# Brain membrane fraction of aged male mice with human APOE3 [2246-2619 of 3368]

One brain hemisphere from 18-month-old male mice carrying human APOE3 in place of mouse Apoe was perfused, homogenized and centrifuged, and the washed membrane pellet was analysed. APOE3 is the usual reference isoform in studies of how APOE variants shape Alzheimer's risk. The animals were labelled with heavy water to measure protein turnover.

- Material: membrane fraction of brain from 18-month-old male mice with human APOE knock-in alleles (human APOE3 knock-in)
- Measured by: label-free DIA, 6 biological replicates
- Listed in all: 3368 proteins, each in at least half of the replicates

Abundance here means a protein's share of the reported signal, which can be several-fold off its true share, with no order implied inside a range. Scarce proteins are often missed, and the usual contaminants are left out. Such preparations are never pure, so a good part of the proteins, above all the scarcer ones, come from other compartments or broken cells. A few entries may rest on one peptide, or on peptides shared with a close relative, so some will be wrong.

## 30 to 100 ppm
Abcb9 (ABC-type oligopeptide transporter ABCB9): annotated in: lysosome; Abhd10 (Palmitoyl-protein thioesterase ABHD10, mitochondrial): annotated in: mitochondrion; Abl2 (Tyrosine-protein kinase ABL2): annotated in: cytoplasm and cytoskeleton; Acin1 (Apoptotic chromatin condensation inducer in the nucleus): annotated in: nucleus and nucleoplasm; Acox1 (Peroxisomal acyl-coenzyme A oxidase 1): annotated in: peroxisome; Acp1 (Low molecular weight phosphotyrosine protein phosphatase): annotated in: cytoplasm; Acsl4 (Long-chain-fatty-acid--CoA ligase 4): annotated in: mitochondrion and peroxisome; Acss1 (Acetyl-coenzyme A synthetase 2-like, mitochondrial): annotated in: mitochondrion; Adcy2 (Adenylate cyclase type 2): annotated in: membrane and cell membrane; Adss1 (Adenylosuccinate synthetase isozyme 1): annotated in: cytoplasm and membrane; Ago2 (Protein argonaute-2): annotated in: cytoplasm and p-body; Apc (Adenomatous polyposis coli protein): annotated in: cell junction and adherens junction; Apex1 (DNA repair nuclease/redox regulator APEX1): annotated in: nucleus and nucleolus; Armc6 (Armadillo repeat-containing protein 6); Atcay (Caytaxin): annotated in: cell projection and axon; Atl3 (Atlastin-3): annotated in: endoplasmic reticulum; Bcap31 (B-cell receptor-associated protein 31): annotated in: endoplasmic reticulum; Bcas3 (BCAS3 microtubule associated cell migration factor): annotated in: nucleus and cytoplasm; Bckdha (2-oxoisovalerate dehydrogenase subunit alpha, mitochondrial): annotated in: mitochondrion; Blmh (Bleomycin hydrolase): annotated in: cytoplasm and cytoplasmic granule; Bri3bp (BRI3-binding protein): annotated in: mitochondrion.
Camkk1 (Calcium/calmodulin-dependent protein kinase kinase 1): annotated in: cytoplasm and nucleus; Camlg (Guided entry of tail-anchored proteins factor CAMLG): annotated in: endoplasmic reticulum; Camsap3 (Calmodulin-regulated spectrin-associated protein 3): annotated in: cytoplasm and cytoskeleton; Ccdc127 (Coiled-coil domain-containing protein 127); Cd44 (CD44 antigen): annotated in: cell membrane and cell projection; Cdc42bpa (Serine/threonine-protein kinase MRCK alpha): annotated in: cytoplasm and cell projection; Cdv3 (Protein CDV3): annotated in: cytoplasm; Clip1 (CAP-Gly domain-containing linker protein 1): annotated in: cytoplasm and cytoskeleton; Cmip (C-Maf-inducing protein): annotated in: nucleus and cytoplasm; Cnnm2 (Metal transporter CNNM2): annotated in: cell membrane; Cnpy2 (Protein canopy homolog 2): annotated in: endoplasmic reticulum; Coasy (Bifunctional coenzyme A synthase): annotated in: cytoplasm and mitochondrion; Col1a2 (Collagen alpha-2(I) chain): annotated in: secreted and extracellular space; Copb2 (Coatomer subunit beta'): annotated in: cytoplasm and cytosol; Cops5 (COP9 signalosome complex subunit 5): annotated in: cytoplasm and cytosol; Cpsf2 (Cleavage and polyadenylation specificity factor subunit 2): annotated in: nucleus; Csnk1e (Casein kinase I isoform epsilon): annotated in: cytoplasm and nucleus; Dcaf7 (DDB1- and CUL4-associated factor 7): annotated in: cytoplasm and nucleus; Dkc1 (H/ACA ribonucleoprotein complex subunit DKC1): annotated in: nucleus and nucleolus; Dmwd (Dystrophia myotonica WD repeat-containing protein): annotated in: cytoplasm and nucleus; Dnaja4 (DnaJ homolog subfamily A member 4): annotated in: membrane.
Dnajb4 (DnaJ homolog subfamily B member 4): annotated in: cytoplasm and cell membrane; Dock3 (Dedicator of cytokinesis protein 3): annotated in: cytoplasm; Dpy19l1 (Protein C-mannosyl-transferase DPY19L1): annotated in: endoplasmic reticulum; Dtd2 (D-aminoacyl-tRNA deacylase 2): annotated in: cytoplasm; Edc4 (Enhancer of mRNA-decapping protein 4): annotated in: cytoplasm and p-body; Efr3a (Protein EFR3 homolog A): annotated in: cell membrane and cytoplasm; Egfr (Epidermal growth factor receptor): annotated in: cell membrane and endoplasmic reticulum; Eif2s3x (Eukaryotic translation initiation factor 2 subunit 3, X-linked): annotated in: cytoplasm and cytosol; Eif3e (Eukaryotic translation initiation factor 3 subunit E): annotated in: cytoplasm and nucleus; Eif3i (Eukaryotic translation initiation factor 3 subunit I): annotated in: cytoplasm; Eif4g1 (Eukaryotic translation initiation factor 4 gamma 1): annotated in: cytoplasm and nucleus; Emc3 (ER membrane protein complex subunit 3): annotated in: endoplasmic reticulum; Eps8 (Epidermal growth factor receptor kinase substrate 8): annotated in: cytoplasm and cell cortex; Esyt2 (Extended synaptotagmin-2): annotated in: cell membrane and endoplasmic reticulum; Exd2 (Exonuclease 3'-5' domain-containing protein 2): annotated in: mitochondrion and nucleus; Exoc1 (Exocyst complex component 1): annotated in: midbody and midbody ring; Exoc8 (Exocyst complex component 8): annotated in: cytoplasm and perinuclear region; Fbll1 (RNA 2'-O-methyltransferase FBLL1): annotated in: nucleus and nucleolus; Flnb (Filamin-B): annotated in: cytoplasm and cell cortex; Fnbp1 (Formin-binding protein 1): annotated in: cytoplasm and cytoskeleton; Fry (Protein furry homolog): annotated in: cytoplasm and cytoskeleton.
Fxn (Frataxin, mitochondrial): annotated in: mitochondrion and cytoplasm; Fyttd1 (UAP56-interacting factor): annotated in: nucleus and nucleoplasm; Gaa (Lysosomal alpha-glucosidase): annotated in: lysosome; Gak (Cyclin-G-associated kinase): annotated in: cytoplasm and perinuclear region; Gcn1 (Stalled ribosome sensor GCN1): annotated in: cytoplasm; Git2 (ARF GTPase-activating protein GIT2); Gjc3 (Gap junction gamma-3 protein): annotated in: cell membrane and cell junction; Glrx (Glutaredoxin-1): annotated in: cytoplasm; Glrx3 (Glutaredoxin-3): annotated in: cytoplasm and cytosol; Glrx5 (Glutaredoxin-related protein 5, mitochondrial): annotated in: mitochondrion; Gls2 (Glutaminase liver isoform, mitochondrial): annotated in: mitochondrion; Gosr2 (Golgi SNAP receptor complex member 2): annotated in: Golgi and endoplasmic reticulum; Grb2 (Growth factor receptor-bound protein 2): annotated in: nucleus and cytoplasm; Grik3 (Glutamate receptor ionotropic, kainate 3): annotated in: cell membrane and postsynaptic cell membrane; Gstk1 (Glutathione S-transferase kappa 1): annotated in: mitochondrion; Gtf2i (General transcription factor II-I): annotated in: cytoplasm and nucleus; Gtpbp1 (GTP-binding protein 1): annotated in: cytoplasm; Hcfc1 (Host cell factor 1): annotated in: nucleus and cytoplasm; Hnrnpll (Heterogeneous nuclear ribonucleoprotein L-like); Hspb1 (Heat shock protein beta-1): annotated in: cytoplasm and nucleus; Huwe1 (E3 ubiquitin-protein ligase HUWE1): annotated in: cytoplasm and nucleus.
Iba57 (Iron-sulfur cluster assembly factor IBA57, mitochondrial): annotated in: mitochondrion; Icmt (Protein-S-isoprenylcysteine O-methyltransferase): annotated in: endoplasmic reticulum; Ighm (Immunoglobulin heavy constant mu): annotated in: secreted and cell membrane; Igsf9b (Protein turtle homolog B): annotated in: cell membrane and postsynaptic cell membrane; Ilk (Scaffold protein ILK): annotated in: cell junction and focal adhesion; Ints2 (Integrator complex subunit 2): annotated in: nucleus and cytoplasm; Iqgap2 (Ras GTPase-activating-like protein IQGAP2); Irgm1 (Immunity-related GTPase family M protein 1): annotated in: Golgi and cell membrane; Ist1 (IST1 homolog): annotated in: cytoplasmic vesicle and cytoplasm; Isyna1 (Inositol-3-phosphate synthase 1): annotated in: cytoplasm; Itm2b (Integral membrane protein 2B): annotated in: Golgi and cell membrane; Kcna5 (Potassium voltage-gated channel subfamily A member 5): annotated in: cell membrane; Kcnj3 (G protein-activated inward rectifier potassium channel 1): annotated in: membrane; Kiaa1549 (UPF0606 protein KIAA1549): annotated in: membrane and cell projection; Kpna6 (Importin subunit alpha-7): annotated in: cytoplasm; Limch1 (LIM and calponin homology domains-containing protein 1): annotated in: cytoplasm and cytoskeleton; Lpar1 (Lysophosphatidic acid receptor 1): annotated in: cell surface and cell membrane; Lrrc47 (Leucine-rich repeat-containing protein 47); Lrrtm1 (Leucine-rich repeat transmembrane neuronal protein 1): annotated in: cell membrane and postsynaptic cell membrane; Luc7l3 (Luc7-like protein 3): annotated in: nucleus; Lypla2 (Acyl-protein thioesterase 2): annotated in: cytoplasm.
Lyrm4 (LYR motif-containing protein 4): annotated in: mitochondrion and nucleus; Magi1 (Membrane-associated guanylate kinase, WW and PDZ domain-containing protein 1): annotated in: cytoplasm and cell membrane; Magoh (Protein mago nashi homolog): annotated in: nucleus and cytoplasm; Map2k4 (Dual specificity mitogen-activated protein kinase kinase 4): annotated in: cytoplasm and nucleus; Mapk8ip3 (C-Jun-amino-terminal kinase-interacting protein 3): annotated in: cytoplasm and Golgi; Mat2a (S-adenosylmethionine synthase isoform type-2); Me1 (NADP-dependent malic enzyme): annotated in: cytoplasm; Micu1 (Calcium uptake protein 1, mitochondrial): annotated in: mitochondrion; Mlycd (Malonyl-CoA decarboxylase, mitochondrial): annotated in: cytoplasm and mitochondrion; Mrpl4 (Large ribosomal subunit protein uL4m): annotated in: mitochondrion; Mrpl41 (Large ribosomal subunit protein mL41): annotated in: mitochondrion; Mrps21 (Small ribosomal subunit protein bS21m): annotated in: mitochondrion; Mrps23 (Small ribosomal subunit protein mS23): annotated in: mitochondrion; Mrps28 (Small ribosomal subunit protein bS1m): annotated in: mitochondrion; Mrps34 (Small ribosomal subunit protein mS34): annotated in: mitochondrion; Mrs2 (Magnesium transporter MRS2 homolog, mitochondrial): annotated in: mitochondrion; Mtmr1 (Phosphatidylinositol-3-phosphate phosphatase MTMR1): annotated in: cell membrane and cytoplasm; Mtmr2 (Phosphatidylinositol-3,5-bisphosphate 3-phosphatase MTMR2): annotated in: cytoplasm and early endosome membrane; Mtss1 (Protein MTSS 1): annotated in: cytoplasm and cytoskeleton; Nap1l4 (Nucleosome assembly protein 1-like 4): annotated in: nucleus and cytoplasm; Nedd4l (E3 ubiquitin-protein ligase NEDD4-like): annotated in: cytoplasm and Golgi.
Neo1 (Neogenin): annotated in: cell membrane; Nln (Neurolysin, mitochondrial): annotated in: mitochondrion and cytoplasm; Npc1 (NPC intracellular cholesterol transporter 1): annotated in: late endosome membrane and lysosome; Nsdhl (Sterol-4-alpha-carboxylate 3-dehydrogenase, decarboxylating): annotated in: endoplasmic reticulum and lipid droplet; Nt5m (5'(3')-deoxyribonucleotidase, mitochondrial): annotated in: mitochondrion; Ntng1 (Netrin-G1): annotated in: cell membrane; Nucb1 (Nucleobindin-1): annotated in: Golgi and cytoplasm; Numb (Protein numb homolog): annotated in: cell membrane and endosome membrane; Nup160 (Nuclear pore complex protein Nup160): annotated in: nucleus and nuclear pore complex; Nwd2 (NACHT and WD repeat domain-containing protein 2); Paics (Bifunctional phosphoribosylaminoimidazole carboxylase/phosphoribosylaminoimidazole succinocarboxamide synthetase); Pdap1 (28 kDa heat- and acid-stable phosphoprotein); Pef1 (Peflin): annotated in: cytoplasm and endoplasmic reticulum; Pgd (6-phosphogluconate dehydrogenase, decarboxylating): annotated in: cytoplasm; Pgm2l1 (Glucose 1,6-bisphosphate synthase): annotated in: cytoplasm and cytosol; Phaf1 (Phagosome assembly factor 1): annotated in: cytoplasm and preautophagosomal structure; Phldb1 (Pleckstrin homology-like domain family B member 1); Pip4k2c (Phosphatidylinositol 5-phosphate 4-kinase type-2 gamma): annotated in: endoplasmic reticulum and cytoplasm; Pip4p1 (Type 1 phosphatidylinositol 4,5-bisphosphate 4-phosphatase): annotated in: late endosome membrane and lysosome; Plcl1 (Inactive phospholipase C-like protein 1): annotated in: cytoplasm; Pnpla8 (Calcium-independent phospholipase A2-gamma): annotated in: endoplasmic reticulum and mitochondrion.
Ppp5c (Serine/threonine-protein phosphatase 5): annotated in: nucleus and cytoplasm; Prelp (Prolargin): annotated in: secreted and extracellular space; Prex1 (Phosphatidylinositol 3,4,5-trisphosphate-dependent Rac exchanger 1 protein): annotated in: cytoplasm and cytosol; Prkcq (Protein kinase C theta type): annotated in: cytoplasm and cell membrane; Psmc1 (26S proteasome regulatory subunit 4): annotated in: cytoplasm and nucleus; Psmd14 (26S proteasome non-ATPase regulatory subunit 14); Psmd4 (26S proteasome non-ATPase regulatory subunit 4); Psmd6 (26S proteasome non-ATPase regulatory subunit 6); Psmd9 (26S proteasome non-ATPase regulatory subunit 9); Ptcd3 (Small ribosomal subunit protein mS39): annotated in: mitochondrion; Ptdss1 (Phosphatidylserine synthase 1): annotated in: endoplasmic reticulum; Ptgds (Prostaglandin-H2 D-isomerase): annotated in: rough endoplasmic reticulum and nucleus; Ptges3 (Prostaglandin E synthase 3): annotated in: cytoplasm; Pygl (Glycogen phosphorylase, liver form): annotated in: cytoplasm and cytosol; Q9CPS8 (Small membrane A-kinase anchor protein): annotated in: cell membrane; Rae1 (mRNA export factor): annotated in: cytoplasm and nucleus; Ralgapb (Ral GTPase-activating protein subunit beta); Ranbp2 (E3 SUMO-protein ligase RanBP2): annotated in: nucleus and nuclear pore complex; Rangap1 (Ran GTPase-activating protein 1): annotated in: cytoplasm and nucleus; Rap1gap2 (Rap1 GTPase-activating protein 2): annotated in: cytoplasm; Rcc2 (Protein RCC2): annotated in: nucleus and nucleolus.
Rp2 (Protein XRP2): annotated in: cell membrane and cell projection; Rpl39 (Large ribosomal subunit protein eL39): annotated in: cytoplasm; Rpl3l (Large ribosomal subunit protein uL3-like); RtcA (RNA 3'-terminal phosphate cyclase): annotated in: nucleus and nucleoplasm; S100a13 (Protein S100-A13): annotated in: cytoplasm and secreted; S100a16 (Protein S100-A16): annotated in: nucleus and nucleolus; Scfd2 (Sec1 family domain-containing protein 2); Sec31a (Protein transport protein Sec31A): annotated in: cytoplasm and cytoplasmic vesicle; Sec61a1 (Protein transport protein Sec61 subunit alpha isoform 1): annotated in: endoplasmic reticulum; Sel1l (Protein sel-1 homolog 1): annotated in: endoplasmic reticulum; Selenot (Thioredoxin reductase-like selenoprotein T): annotated in: endoplasmic reticulum; Serinc5 (Serine incorporator 5): annotated in: cell membrane; Set (Protein SET): annotated in: cytoplasm and cytosol; Sf3a3 (Splicing factor 3A subunit 3): annotated in: nucleus; Sf3b4 (Splicing factor 3B subunit 4): annotated in: nucleus; Sh3gl1 (Endophilin-A2): annotated in: cytoplasm and early endosome membrane; Sh3gl3 (Endophilin-A3): annotated in: cytoplasm and early endosome membrane; Sh3kbp1 (SH3 domain-containing kinase-binding protein 1): annotated in: cytoplasm and cytoskeleton; Shisa6 (Protein shisa-6): annotated in: postsynaptic density membrane; Slc1a1 (Excitatory amino acid transporter 3): annotated in: cell membrane and apical cell membrane; Slc25a40 (Mitochondrial glutathione transporter SLC25A40): annotated in: mitochondrion.
Slc4a3 (Anion exchange protein 3): annotated in: cell membrane; Slc6a7 (Sodium-dependent proline transporter): annotated in: synaptic cell membrane; Slc7a10 (Asc-type amino acid transporter 1): annotated in: cell membrane; Smap2 (Stromal membrane-associated protein 2): annotated in: cytoplasm; Smu1 (WD40 repeat-containing protein SMU1): annotated in: cytoplasm and nucleus; Sorcs2 (VPS10 domain-containing receptor SorCS2): annotated in: cell membrane and cell projection; Spock1 (Testican-1): annotated in: secreted and extracellular space; Srprb (Signal recognition particle receptor subunit beta): annotated in: endoplasmic reticulum; Strn4 (Striatin-4): annotated in: cytoplasm and membrane; Sub1 (Activated RNA polymerase II transcriptional coactivator p15): annotated in: nucleus; Suclg2 (Succinate--CoA ligase [GDP-forming] subunit beta, mitochondrial): annotated in: mitochondrion; Sult4a1 (Sulfotransferase 4A1): annotated in: cytoplasm; Supt16h (FACT complex subunit SPT16): annotated in: nucleus and chromosome; Sv2c (Synaptic vesicle glycoprotein 2C): annotated in: cytoplasmic vesicle and secretory vesicle; Svop (Synaptic vesicle 2-related protein): annotated in: cytoplasmic vesicle and secretory vesicle; Synrg (Synergin gamma): annotated in: cytoplasm and cytosol; Tars1 (Threonine--tRNA ligase 1, cytoplasmic): annotated in: cytoplasm; Tbc1d24 (TBC1 domain family member 24): annotated in: cell membrane and cytoplasm; Tbrg4 (FAST kinase domain-containing protein 4): annotated in: mitochondrion; Tenm4 (Teneurin-4): annotated in: cell membrane and cell projection; Tiam2 (Rho guanine nucleotide exchange factor TIAM2): annotated in: cytoplasm and cell projection.
Tmem109 (Voltage-gated monoatomic cation channel TMEM109): annotated in: nucleus and endoplasmic reticulum; Tmem160 (Transmembrane protein 160): annotated in: mitochondrion; Tom1 (Target of Myb1 membrane trafficking protein): annotated in: cytoplasm and endosome membrane; Tomm6 (Mitochondrial import receptor subunit TOM6 homolog): annotated in: mitochondrion; Top2b (DNA topoisomerase 2-beta): annotated in: nucleus and nucleolus; Tpp2 (Tripeptidyl-peptidase 2): annotated in: cytoplasm and nucleus; Trappc11 (Trafficking protein particle complex subunit 11): annotated in: Golgi; Trim46 (Tripartite motif-containing protein 46): annotated in: cell projection and axon; Tspan9 (Tetraspanin-9): annotated in: membrane; Tusc3 (Dolichyl-diphosphooligosaccharide--protein glycosyltransferase subunit TUSC3): annotated in: endoplasmic reticulum; Txnrd1 (Thioredoxin reductase 1, cytoplasmic): annotated in: cytoplasm; Ubap2l (Ubiquitin-associated protein 2-like): annotated in: nucleus and chromosome; Ugp2 (UTP--glucose-1-phosphate uridylyltransferase): annotated in: cytoplasm; Usp7 (Ubiquitin carboxyl-terminal hydrolase 7): annotated in: nucleus and cytoplasm; Vamp3 (Vesicle-associated membrane protein 3): annotated in: early endosome membrane and recycling endosome membrane; Vamp4 (Vesicle-associated membrane protein 4): annotated in: Golgi; Vcam1 (Vascular cell adhesion protein 1): annotated in: cell membrane and secreted; Vps13c (Intermembrane lipid transfer protein VPS13C): annotated in: mitochondrion and lipid droplet; Vps26a (Vacuolar protein sorting-associated protein 26A): annotated in: cytoplasm and endosome membrane; Vps35l (VPS35 endosomal protein-sorting factor-like): annotated in: membrane and endosome; Vps50 (Syndetin): annotated in: recycling endosome and membrane.
Vps53 (Vacuolar protein sorting-associated protein 53 homolog): annotated in: Golgi and endosome membrane; Vwa8 (von Willebrand factor A domain-containing protein 8): annotated in: mitochondrion; Wipi2 (WD repeat domain phosphoinositide-interacting protein 2): annotated in: preautophagosomal structure membrane; Xpo1 (Exportin-1): annotated in: cytoplasm and nucleus.

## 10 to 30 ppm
Abce1 (ATP-binding cassette sub-family E member 1): annotated in: cytoplasm and mitochondrion; Ache (Acetylcholinesterase): annotated in: synapse and secreted; Adss2 (Adenylosuccinate synthetase isozyme 2): annotated in: cytoplasm and mitochondrion; Agfg1 (Arf-GAP domain and FG repeat-containing protein 1): annotated in: nucleus and cytoplasmic vesicle; Amer2 (APC membrane recruitment protein 2): annotated in: cell membrane; Anp32b (Acidic leucine-rich nuclear phosphoprotein 32 family member B): annotated in: nucleus; Appl2 (DCC-interacting protein 13-beta): annotated in: early endosome membrane and nucleus; Arhgap39 (Rho GTPase-activating protein 39): annotated in: nucleus; Arl8a (ADP-ribosylation factor-like protein 8A): annotated in: late endosome membrane and lysosome; Asphd2 (Aspartate beta-hydroxylase domain-containing protein 2): annotated in: membrane; Atp13a1 (Endoplasmic reticulum transmembrane helix translocase): annotated in: endoplasmic reticulum; Atpaf1 (ATP synthase mitochondrial F1 complex assembly factor 1): annotated in: mitochondrion; Axin2 (Axin-2): annotated in: cytoplasm; Bgn (Biglycan): annotated in: secreted and extracellular space; Cacna1b (Voltage-dependent N-type calcium channel subunit alpha-1B): annotated in: membrane; Caprin1 (Caprin-1): annotated in: cytoplasm and cytoplasmic ribonucleoprotein granule; Cbr2 (Carbonyl reductase [NADPH] 2): annotated in: mitochondrion; Ccar1 (Cell division cycle and apoptosis regulator protein 1): annotated in: cytoplasm and perinuclear region; Ccdc22 (Coiled-coil domain-containing protein 22): annotated in: endosome and cytoplasm; Ccdc51 (Mitochondrial potassium channel): annotated in: mitochondrion; Cd38 (ADP-ribosyl cyclase/cyclic ADP-ribose hydrolase 1): annotated in: membrane; Cfl2 (Cofilin-2): annotated in: nucleus and cytoplasm; Clcn4 (H(+)/Cl(-) exchange transporter 4): annotated in: early endosome membrane and late endosome membrane; Clec4g (C-type lectin domain family 4 member G): annotated in: cell membrane; Clptm1 (Putative lipid scramblase CLPTM1): annotated in: membrane; Cmpk2 (UMP-CMP kinase 2, mitochondrial): annotated in: mitochondrion; Copg2 (Coatomer subunit gamma-2): annotated in: cytoplasm and cytosol; Cops4 (COP9 signalosome complex subunit 4): annotated in: cytoplasm and nucleus; Cox7a2l (Cytochrome c oxidase subunit 7A2-like, mitochondrial): annotated in: mitochondrion; Cr1l (Complement component receptor 1-like protein): annotated in: membrane.
Cracr2a (EF-hand calcium-binding domain-containing protein 4B): annotated in: cytoplasm and cytoskeleton; Csde1 (Cold shock domain-containing protein E1): annotated in: cytoplasm and stress granule; Cstf3 (Cleavage stimulation factor subunit 3): annotated in: nucleus; Ctnna3 (Catenin alpha-3): annotated in: cytoplasm and cytoskeleton; Cul1 (Cullin-1); Dab2ip (Disabled homolog 2-interacting protein): annotated in: cytoplasm and cell membrane; Dctn3 (Dynactin subunit 3): annotated in: cytoplasm and cytoskeleton; Dock1 (Dedicator of cytokinesis protein 1): annotated in: cytoplasm and membrane; Dpy30 (Protein dpy-30 homolog): annotated in: nucleus and Golgi; Ecsit (Evolutionarily conserved signaling intermediate in Toll pathway, mitochondrial): annotated in: cytoplasm and nucleus; Eif4g3 (Eukaryotic translation initiation factor 4 gamma 3); Emc8 (ER membrane protein complex subunit 8): annotated in: endoplasmic reticulum; Endog (Endonuclease G, mitochondrial): annotated in: mitochondrion; Evi2a (Protein EVI2A): annotated in: membrane; Fkbp4 (Peptidyl-prolyl cis-trans isomerase FKBP4): annotated in: cytoplasm and cytosol; Gart (Trifunctional purine biosynthetic protein adenosine-3); Gna12 (Guanine nucleotide-binding protein subunit alpha-12): annotated in: cell membrane and lateral cell membrane; Gng7 (Guanine nucleotide-binding protein G(I)/G(S)/G(O) subunit gamma-7): annotated in: cell membrane; Grik2 (Glutamate receptor ionotropic, kainate 2): annotated in: cell membrane and postsynaptic cell membrane; Hars1 (Histidine--tRNA ligase, cytoplasmic): annotated in: cytoplasm; Hccs (Holocytochrome c-type synthase): annotated in: mitochondrion and membrane; Hecw2 (E3 ubiquitin-protein ligase HECW2): annotated in: cytoplasm and cytoskeleton; Hgs (Hepatocyte growth factor-regulated tyrosine kinase substrate): annotated in: cytoplasm and early endosome membrane; Htt (Huntingtin): annotated in: cytoplasm and nucleus; Itga6 (Integrin alpha-6): annotated in: cell membrane; Itgb2 (Integrin beta-2): annotated in: cell membrane and membrane raft; Kazn (Kazrin): annotated in: cell junction and nucleus; Kctd8 (BTB/POZ domain-containing protein KCTD8): annotated in: presynaptic cell membrane and postsynaptic cell membrane; Kiaa1671 (Uncharacterized protein KIAA1671); Krt18 (Keratin, type I cytoskeletal 18): annotated in: nucleus and cytoplasm.
Lman2 (Vesicular integral-membrane protein VIP36): annotated in: Golgi; Lrpap1 (Alpha-2-macroglobulin receptor-associated protein): annotated in: rough endoplasmic reticulum lumen and endoplasmic reticulum; Luzp1 (Leucine zipper protein 1): annotated in: cytoplasm and cytoskeleton; Macrod1 (ADP-ribose glycohydrolase MACROD1): annotated in: nucleus; Mcat (Malonyl-CoA-acyl carrier protein transacylase, mitochondrial): annotated in: mitochondrion; Miga2 (Mitoguardin 2): annotated in: mitochondrion; Mrps15 (Small ribosomal subunit protein uS15m): annotated in: mitochondrion; Mrps26 (Small ribosomal subunit protein mS26): annotated in: mitochondrion; Mrps31 (Small ribosomal subunit protein mS31): annotated in: mitochondrion; Msi2 (RNA-binding protein Musashi homolog 2): annotated in: cytoplasm; Msrb2 (Methionine-R-sulfoxide reductase B2, mitochondrial): annotated in: mitochondrion; Nmral1 (NmrA-like family domain-containing protein 1): annotated in: cytoplasm and perinuclear region; Nudt3 (Diphosphoinositol polyphosphate phosphohydrolase 1): annotated in: cytoplasm and nucleus; Nup133 (Nuclear pore complex protein Nup133): annotated in: nucleus and nuclear pore complex; Nup155 (Nuclear pore complex protein Nup155): annotated in: nucleus and nuclear pore complex; Paqr4 (Progestin and adipoQ receptor family member 4): annotated in: Golgi; Parp1 (Poly [ADP-ribose] polymerase 1): annotated in: chromosome and nucleus; Pip4p2 (Type 2 phosphatidylinositol 4,5-bisphosphate 4-phosphatase): annotated in: late endosome membrane and lysosome; Plch2 (1-phosphatidylinositol 4,5-bisphosphate phosphodiesterase eta-2): annotated in: cytoplasm and cell membrane; Plekha6 (Pleckstrin homology domain-containing family A member 6); Plpp6 (Polyisoprenoid diphosphate/phosphate phosphohydrolase PLPP6): annotated in: endoplasmic reticulum and nucleus; Pmm1 (Phosphomannomutase 1): annotated in: cytoplasm; Pnn (Pinin): annotated in: nucleus and cell junction; Poldip3 (Polymerase delta-interacting protein 3): annotated in: nucleus and cytoplasm; Ppp2r5a (Serine/threonine-protein phosphatase 2A 56 kDa regulatory subunit alpha isoform): annotated in: cytoplasm and nucleus; Prp4k (Serine/threonine-protein kinase PRP4 homolog): annotated in: nucleus and chromosome; Prune1 (Exopolyphosphatase PRUNE1): annotated in: cytoplasm and nucleus; Psmc6 (26S proteasome regulatory subunit 10B): annotated in: cytoplasm and nucleus; Psmd12 (26S proteasome non-ATPase regulatory subunit 12); Psmd13 (26S proteasome non-ATPase regulatory subunit 13).
Ptprn (Receptor-type tyrosine-protein phosphatase-like N): annotated in: membrane and cytoplasmic vesicle; Rab24 (Ras-related protein Rab-24): annotated in: cytoplasm and cytosol; Rab9a (Ras-related protein Rab-9A): annotated in: cell membrane and endoplasmic reticulum; Rell2 (RELT-like protein 2): annotated in: cell membrane; Rims2 (Regulating synaptic membrane exocytosis protein 2): annotated in: synapse and synaptosome; Rnpep (Aminopeptidase B): annotated in: secreted; Rpl10 (Large ribosomal subunit protein uL16): annotated in: cytoplasm; Rps15 (Small ribosomal subunit protein uS19): annotated in: cytoplasm; Rsl1d1 (Ribosomal L1 domain-containing protein 1): annotated in: nucleus and nucleolus; Rsrc2 (Arginine/serine-rich coiled-coil protein 2); Rsu1 (Ras suppressor protein 1); Rundc3a (RUN domain-containing protein 3A); Sacs (Sacsin): annotated in: cytoplasm; Scfd1 (Sec1 family domain-containing protein 1): annotated in: cytoplasm and endoplasmic reticulum; Sdc3 (Syndecan-3): annotated in: cell membrane; Sec61b (Protein transport protein Sec61 subunit beta): annotated in: endoplasmic reticulum; Sema4a (Semaphorin-4A): annotated in: cell membrane; Serbp1 (SERPINE1 mRNA-binding protein 1): annotated in: cytoplasm and nucleus; Slc22a23 (Solute carrier family 22 member 23): annotated in: membrane; Slc25a24 (Mitochondrial adenyl nucleotide antiporter SLC25A24): annotated in: mitochondrion; Slc30a1 (Proton-coupled zinc antiporter SLC30A1): annotated in: cell membrane and basolateral cell membrane; Slc39a7 (Zinc transporter SLC39A7): annotated in: endoplasmic reticulum and Golgi; Slc7a8 (Large neutral amino acids transporter small subunit 2): annotated in: cell membrane and basolateral cell membrane; Snap29 (Synaptosomal-associated protein 29): annotated in: cytoplasm and Golgi; Snx18 (Sorting nexin-18): annotated in: endomembrane system and endosome membrane; Snx2 (Sorting nexin-2): annotated in: early endosome membrane and cell projection; Spcs2 (Signal peptidase complex subunit 2): annotated in: endoplasmic reticulum; Spg7 (Mitochondrial inner membrane m-AAA protease component paraplegin): annotated in: mitochondrion; Srpk2 (SRSF protein kinase 2): annotated in: cytoplasm and nucleus; Ssh2 (Protein phosphatase Slingshot homolog 2): annotated in: cytoplasm and cytoskeleton.
Stat3 (Signal transducer and activator of transcription 3): annotated in: cytoplasm and nucleus; Syt11 (Synaptotagmin-11): annotated in: cytoplasmic vesicle membrane and perikaryon; Syt17 (Synaptotagmin-17): annotated in: membrane; Timm8a1 (Mitochondrial import inner membrane translocase subunit Tim8 A): annotated in: mitochondrion; Tmem19 (Transmembrane protein 19): annotated in: membrane; Trim9 (E3 ubiquitin-protein ligase TRIM9): annotated in: cytoplasm and cell projection; Trrap (Transformation/transcription domain-associated protein): annotated in: nucleus; Tubg1 (Tubulin gamma-1 chain): annotated in: cytoplasm and cytoskeleton; Txndc12 (Thioredoxin domain-containing protein 12): annotated in: endoplasmic reticulum; Uba1y (Ubiquitin-like modifier-activating enzyme 1 Y); Ubr4 (E3 ubiquitin-protein ligase UBR4): annotated in: cytoplasm and cytoskeleton; Ufl1 (E3 UFM1-protein ligase 1): annotated in: endoplasmic reticulum and cytoplasm; Uqcc2 (Ubiquinol-cytochrome c reductase complex assembly factor 2): annotated in: mitochondrion; Uso1 (General vesicular transport factor p115): annotated in: cytoplasm and cytosol; Vwa1 (von Willebrand factor A domain-containing protein 1): annotated in: secreted and extracellular space; Wbp2 (WW domain-binding protein 2): annotated in: cytoplasm and nucleus; Wdr11 (WD repeat-containing protein 11): annotated in: cytoplasm and cytoskeleton; Yars2 (Tyrosine--tRNA ligase, mitochondrial): annotated in: mitochondrion; Ybx1 (Y-box-binding protein 1): annotated in: cytoplasm and nucleus.